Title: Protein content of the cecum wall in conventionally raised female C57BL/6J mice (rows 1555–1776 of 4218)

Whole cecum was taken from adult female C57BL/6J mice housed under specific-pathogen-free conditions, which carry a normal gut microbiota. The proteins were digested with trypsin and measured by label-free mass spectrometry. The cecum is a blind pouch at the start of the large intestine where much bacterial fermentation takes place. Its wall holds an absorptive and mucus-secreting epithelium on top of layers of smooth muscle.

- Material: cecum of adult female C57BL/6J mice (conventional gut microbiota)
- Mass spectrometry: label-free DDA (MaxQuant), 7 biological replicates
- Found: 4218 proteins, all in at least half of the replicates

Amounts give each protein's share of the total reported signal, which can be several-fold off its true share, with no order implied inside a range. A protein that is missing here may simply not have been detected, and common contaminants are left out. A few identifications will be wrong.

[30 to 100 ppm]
{"gene": "Abhd6", "protein name": "Monoacylglycerol lipase ABHD6"}
{"gene": "Abi1", "protein name": "Abl interactor 1"}
{"gene": "Acad11", "protein name": "Acyl-CoA dehydrogenase family member 11"}
{"gene": "Acad8", "protein name": "Isobutyryl-CoA dehydrogenase, mitochondrial"}
{"gene": "Acot9/Acot10", "protein name": "Acyl-coenzyme A thioesterase 9, mitochondrial"}
{"gene": "Acp1", "protein name": "Low molecular weight phosphotyrosine protein phosphatase"}
{"gene": "Acsl5", "protein name": "Long-chain-fatty-acid--CoA ligase 5"}
{"gene": "Actl6a", "protein name": "Actin-like protein 6A"}
{"gene": "Adrm1", "protein name": "Proteasomal ubiquitin receptor ADRM1"}
{"gene": "Agrn", "protein name": "Agrin"}
{"gene": "Ankfy1", "protein name": "Rabankyrin-5"}
{"gene": "Ap3d1", "protein name": "AP-3 complex subunit delta-1"}
{"gene": "Arf6", "protein name": "ADP-ribosylation factor 6"}
{"gene": "Arl1", "protein name": "ADP-ribosylation factor-like protein 1"}
{"gene": "Arpp19", "protein name": "cAMP-regulated phosphoprotein 19"}
{"gene": "Asl", "protein name": "Argininosuccinate lyase"}
{"gene": "Atp6v0d1", "protein name": "V-type proton ATPase subunit d 1"}
{"gene": "Atxn2l", "protein name": "Ataxin-2-like protein"}
{"gene": "Bcas1", "protein name": "Breast carcinoma-amplified sequence 1 homolog"}
{"gene": "Ca4", "protein name": "Carbonic anhydrase 4"}
{"gene": "Cacybp", "protein name": "Calcyclin-binding protein"}
{"gene": "Ccdc47", "protein name": "PAT complex subunit CCDC47"}
{"gene": "Ccl6", "protein name": "C-C motif chemokine 6"}
{"gene": "Cd36", "protein name": "Platelet glycoprotein 4"}
{"gene": "Cd44", "protein name": "CD44 antigen"}
{"gene": "Cd81", "protein name": "CD81 antigen"}
{"gene": "Cd9", "protein name": "CD9 antigen"}
{"gene": "Cdc5l", "protein name": "Cell division cycle 5-like protein"}
{"gene": "Cfh", "protein name": "Complement factor H"}
{"gene": "Chordc1", "protein name": "Cysteine and histidine-rich domain-containing protein 1"}
{"gene": "Clic5", "protein name": "Chloride intracellular channel protein 5"}
{"gene": "Cnn2", "protein name": "Calponin-2"}
{"gene": "Col18a1", "protein name": "Collagen alpha-1(XVIII) chain"}
{"gene": "Col4a1", "protein name": "Collagen alpha-1(IV) chain"}
{"gene": "Col4a2", "protein name": "Collagen alpha-2(IV) chain"}
{"gene": "Col6a5", "protein name": "Collagen alpha-5(VI) chain"}
{"gene": "Copg2", "protein name": "Coatomer subunit gamma-2"}
{"gene": "Cops5", "protein name": "COP9 signalosome complex subunit 5"}
{"gene": "Cox17", "protein name": "Cytochrome c oxidase copper chaperone"}
{"gene": "Cox7c", "protein name": "Cytochrome c oxidase subunit 7C, mitochondrial"}
{"gene": "Cpne1", "protein name": "Copine-1"}
{"gene": "Cryz", "protein name": "Quinone oxidoreductase"}
{"gene": "Csad", "protein name": "Cysteine sulfinic acid decarboxylase"}
{"gene": "Cspg4", "protein name": "Chondroitin sulfate proteoglycan 4"}
{"gene": "Csrp2", "protein name": "Cysteine and glycine-rich protein 2"}
{"gene": "Ctsc", "protein name": "Dipeptidyl peptidase 1"}
{"gene": "Cuta", "protein name": "Protein CutA"}
{"gene": "Cxadr", "protein name": "Coxsackievirus and adenovirus receptor homolog"}
{"gene": "Dag1", "protein name": "Dystroglycan 1"}
{"gene": "Dcps", "protein name": "m7GpppX diphosphatase"}
{"gene": "Ddx10", "protein name": "Probable ATP-dependent RNA helicase DDX10"}
{"gene": "Ddx19a", "protein name": "ATP-dependent RNA helicase DDX19A"}
{"gene": "Dek", "protein name": "Protein DEK"}
{"gene": "Dlg1", "protein name": "Disks large homolog 1"}
{"gene": "Dnajc8", "protein name": "DnaJ homolog subfamily C member 8"}
{"gene": "Dpp4", "protein name": "Dipeptidyl peptidase 4"}
{"gene": "Dpy30", "protein name": "Protein dpy-30 homolog"}
{"gene": "Dtx3l", "protein name": "E3 ubiquitin-protein ligase DTX3L"}
{"gene": "Ecpas", "protein name": "Proteasome adapter and scaffold protein ECM29"}
{"gene": "Eif3m", "protein name": "Eukaryotic translation initiation factor 3 subunit M"}
{"gene": "Eif4g2", "protein name": "Eukaryotic translation initiation factor 4 gamma 2"}
{"gene": "Endod1", "protein name": "Endonuclease domain-containing 1 protein"}
{"gene": "Eral1", "protein name": "GTPase Era, mitochondrial"}
{"gene": "Esrp1", "protein name": "Epithelial splicing regulatory protein 1"}
{"gene": "Faf2", "protein name": "FAS-associated factor 2"}
{"gene": "Fam234a", "protein name": "Protein FAM234A"}
{"gene": "Fech", "protein name": "Ferrochelatase, mitochondrial"}
{"gene": "Filip1l", "protein name": "Filamin A-interacting protein 1-like"}
{"gene": "Fkbp8", "protein name": "Peptidyl-prolyl cis-trans isomerase FKBP8"}
{"gene": "Flot1", "protein name": "Flotillin-1"}
{"gene": "Galk1", "protein name": "Galactokinase"}
{"gene": "Galnt4", "protein name": "Polypeptide N-acetylgalactosaminyltransferase 4"}
{"gene": "Gcg", "protein name": "Pro-glucagon"}
{"gene": "Gdpd1", "protein name": "Lysophospholipase D GDPD1"}
{"gene": "Gfap", "protein name": "Glial fibrillary acidic protein"}
{"gene": "Glb1", "protein name": "Beta-galactosidase"}
{"gene": "Gltp", "protein name": "Glycolipid transfer protein"}
{"gene": "Gnai3", "protein name": "Guanine nucleotide-binding protein G(i) subunit alpha-3"}
{"gene": "Gnao1", "protein name": "Guanine nucleotide-binding protein G(o) subunit alpha"}
{"gene": "Gp2", "protein name": "Pancreatic secretory granule membrane major glycoprotein GP2"}
{"gene": "Gps1", "protein name": "COP9 signalosome complex subunit 1"}
{"gene": "Gpx4", "protein name": "Phospholipid hydroperoxide glutathione peroxidase GPX4"}
{"gene": "Gsk3b", "protein name": "Glycogen synthase kinase-3 beta"}
{"gene": "Gsta3", "protein name": "Glutathione S-transferase A3"}
{"gene": "H2-Aa", "protein name": "H-2 class II histocompatibility antigen, A-B alpha chain"}
{"gene": "Hdhd3", "protein name": "Haloacid dehalogenase-like hydrolase domain-containing protein 3"}
{"gene": "Hexa", "protein name": "Beta-hexosaminidase subunit alpha"}
{"gene": "Hmgn5", "protein name": "High mobility group nucleosome-binding domain-containing protein 5"}
{"gene": "Hsdl2", "protein name": "Hydroxysteroid dehydrogenase-like protein 2"}
{"gene": "Hspb6", "protein name": "Heat shock protein beta-6"}
{"gene": "Ide", "protein name": "Insulin-degrading enzyme"}
{"gene": "Idi1", "protein name": "Isopentenyl-diphosphate Delta-isomerase 1"}
{"gene": "Igf2bp2", "protein name": "Insulin-like growth factor 2 mRNA-binding protein 2"}
{"gene": "Ighg2b", "protein name": "Immunoglobulin heavy constant gamma 2B"}
{"gene": "Ilf2", "protein name": "Interleukin enhancer-binding factor 2"}
{"gene": "Ilf3", "protein name": "Interleukin enhancer-binding factor 3"}
{"gene": "Impdh2", "protein name": "Inosine-5'-monophosphate dehydrogenase 2"}
{"gene": "Ist1", "protein name": "IST1 homolog"}
{"gene": "Isyna1", "protein name": "Inositol-3-phosphate synthase 1"}
{"gene": "Itga7", "protein name": "Integrin alpha-7"}
{"gene": "Kbtbd11", "protein name": "Kelch repeat and BTB domain-containing protein 11"}
{"gene": "Kras", "protein name": "GTPase KRas"}
{"gene": "Larp1", "protein name": "La-related protein 1"}
{"gene": "Lgals9", "protein name": "Galectin-9"}
{"gene": "Lrba", "protein name": "Lipopolysaccharide-responsive and beige-like anchor protein"}
{"gene": "Lrpap1", "protein name": "Alpha-2-macroglobulin receptor-associated protein"}
{"gene": "Lrrc47", "protein name": "Leucine-rich repeat-containing protein 47"}
{"gene": "Ltbp4", "protein name": "Latent-transforming growth factor beta-binding protein 4"}
{"gene": "Mccc1", "protein name": "Methylcrotonoyl-CoA carboxylase subunit alpha, mitochondrial"}
{"gene": "Memo1", "protein name": "Protein MEMO1"}
{"gene": "Mesd", "protein name": "LRP chaperone MESD"}
{"gene": "Mfap5", "protein name": "Microfibrillar-associated protein 5"}
{"gene": "Mogs", "protein name": "Mannosyl-oligosaccharide glucosidase"}
{"gene": "Mpc2", "protein name": "Mitochondrial pyruvate carrier 2"}
{"gene": "Mpp1", "protein name": "55 kDa erythrocyte membrane protein"}
{"gene": "Msrb3", "protein name": "Methionine-R-sulfoxide reductase B3, mitochondrial"}
{"gene": "Mtap", "protein name": "S-methyl-5'-thioadenosine phosphorylase"}
{"gene": "Mug1", "protein name": "Murinoglobulin-1"}
{"gene": "Myo5b", "protein name": "Unconventional myosin-Vb"}
{"gene": "Naga", "protein name": "Alpha-N-acetylgalactosaminidase"}
{"gene": "Nap1l1", "protein name": "Nucleosome assembly protein 1-like 1"}
{"gene": "Ndrg2", "protein name": "Protein NDRG2"}
{"gene": "Ndufb11", "protein name": "NADH dehydrogenase [ubiquinone] 1 beta subcomplex subunit 11, mitochondrial"}
{"gene": "Ndufb3", "protein name": "NADH dehydrogenase [ubiquinone] 1 beta subcomplex subunit 3"}
{"gene": "Niban2", "protein name": "Protein Niban 2"}
{"gene": "Npepl1", "protein name": "Probable aminopeptidase NPEPL1"}
{"gene": "Nucks1", "protein name": "Nuclear ubiquitous casein and cyclin-dependent kinase substrate 1"}
{"gene": "Nudt21", "protein name": "Cleavage and polyadenylation specificity factor subunit 5"}
{"gene": "Nup93", "protein name": "Nuclear pore complex protein Nup93"}
{"gene": "Odr4", "protein name": "Protein odr-4 homolog"}
{"gene": "Osbp", "protein name": "Oxysterol-binding protein 1"}
{"gene": "Osbpl1a", "protein name": "Oxysterol-binding protein-related protein 1"}
{"gene": "Paics", "protein name": "Bifunctional phosphoribosylaminoimidazole carboxylase/phosphoribosylaminoimidazole succinocarboxamide synthetase"}
{"gene": "Pcnp", "protein name": "PEST proteolytic signal-containing nuclear protein"}
{"gene": "Pcp4l1", "protein name": "Purkinje cell protein 4-like protein 1"}
{"gene": "Pcyox1", "protein name": "Prenylcysteine oxidase 1"}
{"gene": "Pdcd6", "protein name": "Programmed cell death protein 6"}
{"gene": "Pde5a", "protein name": "cGMP-specific 3',5'-cyclic phosphodiesterase"}
{"gene": "Pdk3", "protein name": "[Pyruvate dehydrogenase (acetyl-transferring)] kinase isozyme 3, mitochondrial"}
{"gene": "Phpt1", "protein name": "14 kDa phosphohistidine phosphatase"}
{"gene": "Pitpnb", "protein name": "Phosphatidylinositol transfer protein beta isoform"}
{"gene": "Plaa", "protein name": "Phospholipase A-2-activating protein"}
{"gene": "Plekha6", "protein name": "Pleckstrin homology domain-containing family A member 6"}
{"gene": "Pmpca", "protein name": "Mitochondrial-processing peptidase subunit alpha"}
{"gene": "Ppp1r7", "protein name": "Protein phosphatase 1 regulatory subunit 7"}
{"gene": "Ppp3ca", "protein name": "Protein phosphatase 3 catalytic subunit alpha"}
{"gene": "Ppp5c", "protein name": "Serine/threonine-protein phosphatase 5"}
{"gene": "Ppp6r3", "protein name": "Serine/threonine-protein phosphatase 6 regulatory subunit 3"}
{"gene": "Prkaa1", "protein name": "5'-AMP-activated protein kinase catalytic subunit alpha-1"}
{"gene": "Prkacb", "protein name": "cAMP-dependent protein kinase catalytic subunit beta"}
{"gene": "Prkca", "protein name": "Protein kinase C alpha type"}
{"gene": "Prkcd", "protein name": "Protein kinase C delta type"}
{"gene": "Prmt1", "protein name": "Protein arginine N-methyltransferase 1"}
{"gene": "Psmd14", "protein name": "26S proteasome non-ATPase regulatory subunit 14"}
{"gene": "Ptpn11", "protein name": "Tyrosine-protein phosphatase non-receptor type 11"}
{"gene": "Ptpn6", "protein name": "Tyrosine-protein phosphatase non-receptor type 6"}
{"gene": "Rab8a", "protein name": "Ras-related protein Rab-8A"}
{"gene": "Rala", "protein name": "Ras-related protein Ral-A"}
{"gene": "Ralgapb", "protein name": "Ral GTPase-activating protein subunit beta"}
{"gene": "Rangap1", "protein name": "Ran GTPase-activating protein 1"}
{"gene": "Raver1", "protein name": "Ribonucleoprotein PTB-binding 1"}
{"gene": "Rbm25", "protein name": "RNA-binding protein 25"}
{"gene": "Rbm39", "protein name": "RNA-binding protein 39"}
{"gene": "Rcc1", "protein name": "Regulator of chromosome condensation"}
{"gene": "Rprd1b", "protein name": "Regulation of nuclear pre-mRNA domain-containing protein 1B"}
{"gene": "Rras", "protein name": "Ras-related protein R-Ras"}
{"gene": "Ruvbl2", "protein name": "RuvB-like 2"}
{"gene": "S100a8", "protein name": "Protein S100-A8"}
{"gene": "S100a9", "protein name": "Protein S100-A9"}
{"gene": "Sae1", "protein name": "SUMO-activating enzyme subunit 1"}
{"gene": "Sar1a", "protein name": "Small COPII coat GTPase SAR1A"}
{"gene": "Scrn2", "protein name": "Secernin-2"}
{"gene": "Sdhc", "protein name": "Succinate dehydrogenase cytochrome b560 subunit, mitochondrial"}
{"gene": "Sgpl1", "protein name": "Sphingosine-1-phosphate lyase 1"}
{"gene": "Sgta", "protein name": "Small glutamine-rich tetratricopeptide repeat-containing protein alpha"}
{"gene": "Sh3bgrl2", "protein name": "SH3 domain-binding glutamic acid-rich-like protein 2"}
{"gene": "Skt", "protein name": "Sickle tail protein"}
{"gene": "Slc26a3", "protein name": "Chloride anion exchanger"}
{"gene": "Slc27a4", "protein name": "Long-chain fatty acid transport protein 4"}
{"gene": "Slc7a5", "protein name": "Large neutral amino acids transporter small subunit 1"}
{"gene": "Slirp", "protein name": "SRA stem-loop-interacting RNA-binding protein, mitochondrial"}
{"gene": "Slk", "protein name": "STE20-like serine/threonine-protein kinase"}
{"gene": "Smarca5", "protein name": "SWI/SNF-related matrix-associated actin-dependent regulator of chromatin subfamily A member 5"}
{"gene": "Smc1a", "protein name": "Structural maintenance of chromosomes protein 1A"}
{"gene": "Smc3", "protein name": "Structural maintenance of chromosomes protein 3"}
{"gene": "Snrpa1", "protein name": "U2 small nuclear ribonucleoprotein A'"}
{"gene": "Snrpg", "protein name": "Small nuclear ribonucleoprotein G"}
{"gene": "Snx6", "protein name": "Sorting nexin-6"}
{"gene": "Snx9", "protein name": "Sorting nexin-9"}
{"gene": "Spcs2", "protein name": "Signal peptidase complex subunit 2"}
{"gene": "Srp68", "protein name": "Signal recognition particle subunit SRP68"}
{"gene": "St14", "protein name": "Suppressor of tumorigenicity 14 protein homolog"}
{"gene": "Stk24", "protein name": "Serine/threonine-protein kinase 24"}
{"gene": "Stoml2", "protein name": "Stomatin-like protein 2, mitochondrial"}
{"gene": "Stt3a", "protein name": "Dolichyl-diphosphooligosaccharide--protein glycosyltransferase subunit STT3A"}
{"gene": "Stt3b", "protein name": "Dolichyl-diphosphooligosaccharide--protein glycosyltransferase subunit STT3B"}
{"gene": "Stx12", "protein name": "Syntaxin-12"}
{"gene": "Supt16h", "protein name": "FACT complex subunit SPT16"}
{"gene": "Tapbp", "protein name": "Tapasin"}
{"gene": "Tep1", "protein name": "Telomerase protein component 1"}
{"gene": "Tff3", "protein name": "Trefoil factor 3"}
{"gene": "Thy1", "protein name": "Thy-1 membrane glycoprotein"}
{"gene": "Timm44", "protein name": "Mitochondrial import inner membrane translocase subunit TIM44"}
{"gene": "Tmem43", "protein name": "Transmembrane protein 43"}
{"gene": "Tnpo1", "protein name": "Transportin-1"}
{"gene": "Tom1", "protein name": "Target of Myb1 membrane trafficking protein"}
{"gene": "Tomm22", "protein name": "Mitochondrial import receptor subunit TOM22 homolog"}
{"gene": "Top2b", "protein name": "DNA topoisomerase 2-beta"}
{"gene": "Tppp", "protein name": "Tubulin polymerization-promoting protein"}
{"gene": "Tubb3", "protein name": "Tubulin beta-3 chain"}
{"gene": "Txndc12", "protein name": "Thioredoxin domain-containing protein 12"}
{"gene": "Uap1l1", "protein name": "UDP-N-acetylhexosamine pyrophosphorylase-like protein 1"}
{"gene": "Uba3", "protein name": "NEDD8-activating enzyme E1 catalytic subunit"}
{"gene": "Ubqln1", "protein name": "Ubiquilin-1"}
{"gene": "Ubr4", "protein name": "E3 ubiquitin-protein ligase UBR4"}
{"gene": "Ugt1a6", "protein name": "UDP-glucuronosyltransferase 1A6"}
{"gene": "Usp9x", "protein name": "Ubiquitin carboxyl-terminal hydrolase 9X"}
{"gene": "Vamp3", "protein name": "Vesicle-associated membrane protein 3"}
{"gene": "Vps26a", "protein name": "Vacuolar protein sorting-associated protein 26A"}
{"gene": "Xpo1", "protein name": "Exportin-1"}
{"gene": "Ythdf3", "protein name": "YTH domain-containing family protein 3"}
{"gene": "Zc3h6", "protein name": "Zinc finger CCCH domain-containing protein 6"}